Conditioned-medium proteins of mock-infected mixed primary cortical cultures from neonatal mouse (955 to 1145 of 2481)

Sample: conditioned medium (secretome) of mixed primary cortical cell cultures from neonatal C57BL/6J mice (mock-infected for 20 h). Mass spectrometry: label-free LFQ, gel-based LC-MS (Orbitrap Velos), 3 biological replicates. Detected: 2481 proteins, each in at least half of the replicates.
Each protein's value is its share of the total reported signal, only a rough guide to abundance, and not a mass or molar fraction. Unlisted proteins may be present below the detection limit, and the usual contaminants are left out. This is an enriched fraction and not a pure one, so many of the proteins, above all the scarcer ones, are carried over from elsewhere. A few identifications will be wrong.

rank	gene	description	share (ppm)	annotated in
955	Dst	Dystonin	90	cytoplasm and cytoskeleton
956	Sec31a	Protein transport protein Sec31A	89	cytoplasm and cytoplasmic vesicle
957	Nes	Nestin	89	
958	Pcdh8	Protocadherin-8	89	cell membrane and cell projection
959	Pin4	Peptidyl-prolyl cis-trans isomerase NIMA-interacting 4	89	nucleus and nucleolus
960	Psmd3	26S proteasome non-ATPase regulatory subunit 3	89	
961	Hagh	Hydroxyacylglutathione hydrolase, mitochondrial	89	mitochondrion and cytoplasm
962	Cyfip2	Cytoplasmic FMR1-interacting protein 2	89	cytoplasm and nucleus
963	Ppp1r14b	Protein phosphatase 1 regulatory subunit 14B	89	cytoplasm
964	Sdf4	45 kDa calcium-binding protein	88	Golgi
965	Kpna4	Importin subunit alpha-3	88	cytoplasm and nucleus
966	Psmc4	26S proteasome regulatory subunit 6B	88	cytoplasm and nucleus
967	Acy1	Aminoacylase-1	88	cytoplasm
968	Stxbp1	Syntaxin-binding protein 1	88	cytoplasm and cytosol
969	Eloc	Elongin-C	88	nucleus
970	Atp6v1c1	V-type proton ATPase subunit C 1	87	cytoplasmic vesicle and secretory vesicle
971	Ago1	Protein argonaute-1	87	cytoplasm and p-body
972	Iqgap1	Ras GTPase-activating-like protein IQGAP1	87	cell membrane and nucleus
973	Lypla2	Acyl-protein thioesterase 2	87	cytoplasm
974	Clns1a	Methylosome subunit pICln	87	cytoplasm and cytosol
975	Hmox1	Heme oxygenase 1	86	endoplasmic reticulum
976	Gnao1	Guanine nucleotide-binding protein G(o) subunit alpha	86	cell membrane and membrane
977	Vta1	Vacuolar protein sorting-associated protein VTA1 homolog	86	cytoplasm and endosome membrane
978	Pfdn1	Prefoldin subunit 1	86	
979	Pfdn2	Prefoldin subunit 2	86	nucleus and cytoplasm
980	Prkar2a	cAMP-dependent protein kinase type II-alpha regulatory subunit	86	cytoplasm and cell membrane
981	Ctbp1	C-terminal-binding protein 1	85	cytoplasm and nucleus
982	Sec23b	Protein transport protein Sec23B	85	cytoplasmic vesicle and copii-coated vesicle membrane
983	Cspg5	Chondroitin sulfate proteoglycan 5	85	cell membrane and synaptic cell membrane
984	Igf2r	Cation-independent mannose-6-phosphate receptor	85	Golgi and endosome membrane
985	Mpped2	Metallophosphoesterase MPPED2	85	
986	Sars1	Serine--tRNA ligase, cytoplasmic	85	cytoplasm and nucleus
987	Efemp2	EGF-containing fibulin-like extracellular matrix protein 2	85	secreted and extracellular space
988	Gss	Glutathione synthetase	85	
989	Agl	Glycogen debranching enzyme	85	
990	Snd1	Staphylococcal nuclease domain-containing protein 1	84	cytoplasm and nucleus
991	H2-D1/H2-Q8/H2-Q7/…	H-2 class I histocompatibility antigen, D-B alpha chain	84	membrane
992	Tubb2a	Tubulin beta-2A chain	84	cytoplasm and cytoskeleton
993	Rsf1	Remodeling and spacing factor 1	84	
994	Gpm6b	Neuronal membrane glycoprotein M6-b	84	membrane and cell membrane
995	Sf3b4	Splicing factor 3B subunit 4	84	nucleus
996	Ube2m	NEDD8-conjugating enzyme Ubc12	84	
997	Rpl15	Large ribosomal subunit protein eL15	84	cytoplasm
998	Ppm1g	Protein phosphatase 1G	84	nucleus and membrane
999	Twf2	Twinfilin-2	84	cytoplasm and cytoskeleton
1000	Ak1	Adenylate kinase isoenzyme 1	84	cytoplasm
1001	Cpsf6	Cleavage and polyadenylation specificity factor subunit 6	83	nucleus and nucleoplasm
1002	Psmd4	26S proteasome non-ATPase regulatory subunit 4	83	
1003	Ssrp1	FACT complex subunit SSRP1	83	nucleus and chromosome
1004	Cops7b	COP9 signalosome complex subunit 7b	83	cytoplasm and nucleus
1005	C1qc	Complement C1q subcomponent subunit C	82	secreted and cell surface
1006	Bin1	Myc box-dependent-interacting protein 1	82	nucleus and cytoplasm
1007	Gpc2	Glypican-2	82	cell membrane and secreted
1008	Gltp	Glycolipid transfer protein	82	cytoplasm
1009	Ppm1a	Protein phosphatase 1A	82	nucleus and cytoplasm
1010	Dcc	Netrin receptor DCC	82	membrane
1011	Gabarapl2	Gamma-aminobutyric acid receptor-associated protein-like 2	82	cytoplasmic vesicle and autophagosome
1012	Qars1	Glutamine--tRNA ligase	81	cytoplasm and cytosol
1013	Btf3	Transcription factor BTF3	81	cytoplasm and nucleus
1014	Vwa5a	von Willebrand factor A domain-containing protein 5A	81	
1015	Camk2b	Calcium/calmodulin-dependent protein kinase type II subunit beta	81	cytoplasm and cytoskeleton
1016	Atp5f1d	ATP synthase F(1) complex subunit delta, mitochondrial	80	mitochondrion
1017	Man2b1	Lysosomal alpha-mannosidase	80	lysosome
1018	Abat	4-aminobutyrate aminotransferase, mitochondrial	80	mitochondrion
1019	Iars1	Isoleucine--tRNA ligase, cytoplasmic	80	cytoplasm and cytosol
1020	Psmc6	26S proteasome regulatory subunit 10B	80	cytoplasm and nucleus
1021	Lamb2	Laminin subunit beta-2	80	secreted and extracellular space
1022	Cpq	Carboxypeptidase Q	80	endoplasmic reticulum and Golgi
1023	Rpl35a	Large ribosomal subunit protein eL33	80	cytoplasm
1024	Ap1s1	AP-1 complex subunit sigma-1A	80	Golgi and cytoplasmic vesicle membrane
1025	Tp53bp1	TP53-binding protein 1	80	nucleus and chromosome
1026	Tars1	Threonine--tRNA ligase 1, cytoplasmic	80	cytoplasm
1027	Rpl24	Large ribosomal subunit protein eL24	79	cytoplasm
1028	Stam	Signal transducing adapter molecule 1	79	cytoplasm and early endosome membrane
1029	Rpl10/Rpl10l	Large ribosomal subunit protein uL16	79	cytoplasm
1030	Naa25	N-alpha-acetyltransferase 25, NatB auxiliary subunit	79	cytoplasm
1031	Igsf8	Immunoglobulin superfamily member 8	79	cell membrane
1032	Thrap3	Thyroid hormone receptor-associated protein 3	78	nucleus and nucleoplasm
1033	Spin1	Spindlin-1	78	nucleus and cytoplasm
1034	Rpl27a	Large ribosomal subunit protein uL15	78	cytoplasm
1035	Smap1	Stromal membrane-associated protein 1	78	cell membrane
1036	Hmbs	Porphobilinogen deaminase	78	cytoplasm and cytosol
1037	Plxnb2	Plexin-B2	78	cell membrane
1038	Gatd3	Glutamine amidotransferase-like class 1 domain-containing protein 3, mitochondrial	77	mitochondrion
1039	Snrpf	Small nuclear ribonucleoprotein F	77	cytoplasm and cytosol
1040	Cdh4	Cadherin-4	77	cell membrane
1041	Clasp1	CLIP-associating protein 1	76	cytoplasm and cytoskeleton
1042	Reep5	Receptor expression-enhancing protein	76	
1043	Robo1	Roundabout homolog 1	75	cell membrane and cell projection
1044	Ptpn23	Tyrosine-protein phosphatase non-receptor type 23	75	nucleus and cytoplasm
1045	Hdac2	Histone deacetylase 2	75	nucleus and cytoplasm
1046	Gpd1	Glycerol-3-phosphate dehydrogenase [NAD(+)], cytoplasmic	75	cytoplasm
1047	Mpi	Mannose-6-phosphate isomerase	75	cytoplasm
1048	Tiprl	TIP41-like protein	75	cytoplasm
1049	Dbnl	Drebrin-like protein	75	cytoplasm and cytoskeleton
1050	Prpsap2	Phosphoribosyl pyrophosphate synthase-associated protein 2	74	
1051	Rplp1	Large ribosomal subunit protein P1	74	
1052	Gns	N-acetylglucosamine-6-sulfatase	74	lysosome
1053	Dchs1	Protocadherin-16	74	cell membrane
1054	Rpl29	Large ribosomal subunit protein eL29	74	cytoplasm
1055	Afdn	Afadin	74	cell junction and adherens junction
1056	Ncan	Neurocan core protein	74	secreted
1057	Ttyh1	Protein tweety homolog 1	74	cell membrane
1058	Pfkm	ATP-dependent 6-phosphofructokinase, muscle type	73	cytoplasm and cell projection
1059	Glg1	Golgi apparatus protein 1	73	cell membrane and Golgi
1060	Cox5b	Cytochrome c oxidase subunit 5B, mitochondrial	73	mitochondrion
1061	Atic	Bifunctional purine biosynthesis protein ATIC	72	cytoplasm and cytosol
1062	Ppp1cc	Serine/threonine-protein phosphatase PP1-gamma catalytic subunit	72	cytoplasm and nucleus
1063	Dut	Deoxyuridine 5'-triphosphate nucleotidohydrolase	72	nucleus
1064	Pam	Peptidyl-glycine alpha-amidating monooxygenase	72	cytoplasmic vesicle and secretory vesicle membrane
1065	Ckap5	Cytoskeleton-associated protein 5	72	cytoplasm and cytoskeleton
1066	Dnm1l	Dynamin-1-like protein	72	cytoplasm and cytosol
1067	Hsd17b4	Peroxisomal multifunctional enzyme type 2	72	peroxisome
1068	Asah1	Acid ceramidase	72	lysosome and secreted
1069	Lman2	Vesicular integral-membrane protein VIP36	71	Golgi
1070	Psmc3	26S proteasome regulatory subunit 6A	71	cytoplasm and nucleus
1071	Plcg1	1-phosphatidylinositol 4,5-bisphosphate phosphodiesterase gamma-1	71	cell projection and lamellipodium
1072	Oaf	Out at first protein homolog	71	
1073	Coq6	Ubiquinone biosynthesis monooxygenase COQ6, mitochondrial	71	mitochondrion and Golgi
1074	Rprd1b	Regulation of nuclear pre-mRNA domain-containing protein 1B	71	nucleus
1075	RO60	RNA-binding protein Ro60	71	cytoplasm
1076	C1qbp	Complement component 1 Q subcomponent-binding protein, mitochondrial	70	mitochondrion and nucleus
1077	B4gat1	Beta-1,4-glucuronyltransferase 1	70	Golgi
1078	Nckap1	Nck-associated protein 1	70	cell membrane and cell projection
1079	Echdc1	Ethylmalonyl-CoA decarboxylase	70	cytoplasm and cytosol
1080	Ddx46	Probable ATP-dependent RNA helicase DDX46	70	nucleus and cajal body
1081	Pbdc1	Protein PBDC1	70	
1082	Sirpa	Tyrosine-protein phosphatase non-receptor type substrate 1	69	membrane
1083	Map1a	Microtubule-associated protein 1A	69	cytoplasm and cytoskeleton
1084	Ktn1	Kinectin	69	endoplasmic reticulum
1085	Polr2g	DNA-directed RNA polymerase II subunit RPB7	69	nucleus
1086	Syne1	Nesprin-1	68	nucleus and cytoplasm
1087	Usp7	Ubiquitin carboxyl-terminal hydrolase 7	68	nucleus and cytoplasm
1088	H1-0	Histone H1.0	68	nucleus and chromosome
1089	Acaca	Acetyl-CoA carboxylase 1	68	cytoplasm and cytosol
1090	Cnrip1	CB1 cannabinoid receptor-interacting protein 1	68	
1091	Gclc	Glutamate--cysteine ligase catalytic subunit	67	
1092	Nans	N-acetylneuraminate-9-phosphate synthase	67	cytoplasm
1093	Paip1	Polyadenylate-binding protein-interacting protein 1	67	
1094	Anp32e	Acidic leucine-rich nuclear phosphoprotein 32 family member E	67	cytoplasm and nucleus
1095	Cap2	Adenylyl cyclase-associated protein 2	67	cell membrane
1096	Fnta	Protein farnesyltransferase/geranylgeranyltransferase type-1 subunit alpha	67	
1097	Rhoa	Transforming protein RhoA	66	cell membrane and cytoplasm
1098	Cuta	Protein CutA	66	
1099	Nlgn1	Neuroligin-1	66	cell membrane and postsynaptic density
1100	Impdh2	Inosine-5'-monophosphate dehydrogenase 2	66	cytoplasm and nucleus
1101	Wdr5	WD repeat-containing protein 5	66	nucleus
1102	Tfrc	Transferrin receptor protein 1	66	cell membrane and melanosome
1103	Acox1	Peroxisomal acyl-coenzyme A oxidase 1	65	peroxisome
1104	Smc2	Structural maintenance of chromosomes protein 2	65	nucleus and cytoplasm
1105	Msra	Mitochondrial peptide methionine sulfoxide reductase	65	mitochondrion and cytoplasm
1106	Q91V76	Ester hydrolase C11orf54 homolog	65	nucleus and cytoplasm
1107	Ptk7	Inactive tyrosine-protein kinase 7	65	membrane and cell junction
1108	Galnt16	Polypeptide N-acetylgalactosaminyltransferase 16	65	Golgi
1109	Ube2r2	Ubiquitin-conjugating enzyme E2 R2	65	
1110	Ncald	Neurocalcin-delta	65	
1111	Uap1l1	UDP-N-acetylhexosamine pyrophosphorylase-like protein 1	64	
1112	Hibch	3-hydroxyisobutyryl-CoA hydrolase, mitochondrial	64	mitochondrion
1113	Plrg1	Pleiotropic regulator 1	64	nucleus
1114	Pgm2	Phosphopentomutase	64	cytoplasm and cytosol
1115	Lhpp	Phospholysine phosphohistidine inorganic pyrophosphate phosphatase	64	cytoplasm and nucleus
1116	Srgap2	SLIT-ROBO Rho GTPase-activating protein 2	64	cell membrane and cell projection
1117	Cbr3	Carbonyl reductase [NADPH] 3	63	cytoplasm
1118	Mars1	Methionine--tRNA ligase, cytoplasmic	63	cytoplasm and cytosol
1119	Gas6	Growth arrest-specific protein 6	63	secreted
1120	Qpct	Glutaminyl-peptide cyclotransferase	63	secreted
1121	H2bu2/H2bc26	H2B.U histone 2	63	nucleus and chromosome
1122	Rap1b	Ras-related protein Rap-1b	63	cell membrane and cytoplasm
1123	Gart	Trifunctional purine biosynthetic protein adenosine-3	63	
1124	Rpl23	Large ribosomal subunit protein uL14	63	cytoplasm
1125	Psmb8	Proteasome subunit beta type-8	62	cytoplasm and nucleus
1126	Rnpep	Aminopeptidase B	62	secreted
1127	Rps6	Small ribosomal subunit protein eS6	62	cytoplasm and nucleus
1128	Bphl	Serine hydrolase BPHL	62	mitochondrion
1129	Copb1	Coatomer subunit beta	62	cytoplasm and Golgi
1130	Aprt	Adenine phosphoribosyltransferase	61	cytoplasm
1131	Pcdh10	OL-protocadherin isoform	61	
1132	Stx1b	Syntaxin-1B	61	membrane
1133	Ccar2	Cell cycle and apoptosis regulator protein 2	61	nucleus and cytoplasm
1134	Dcun1d1	DCN1-like protein 1	61	nucleus and cytoplasm
1135	Mtap	S-methyl-5'-thioadenosine phosphorylase	61	cytoplasm and nucleus
1136	Cep170	Centrosomal protein of 170 kDa	61	cytoplasm and cytoskeleton
1137	Phyhipl	Phytanoyl-CoA hydroxylase-interacting protein-like	61	
1138	Chga	Chromogranin-A	61	cytoplasmic vesicle and secretory vesicle
1139	Plbd2	Putative phospholipase B-like 2	60	lysosome
1140	Erp44	Endoplasmic reticulum resident protein 44	60	endoplasmic reticulum
1141	Clasp2	CLIP-associating protein 2	60	cytoplasm and cytoskeleton
1142	Epb41l2	Band 4.1-like protein 2	60	cytoplasm and cytoskeleton
1143	Eny2	Transcription and mRNA export factor ENY2	60	nucleus and nucleoplasm
1144	Cryzl1	Quinone oxidoreductase-like protein 1	60	early endosome
1145	Atp6ap2	Renin receptor	60	endoplasmic reticulum and lysosome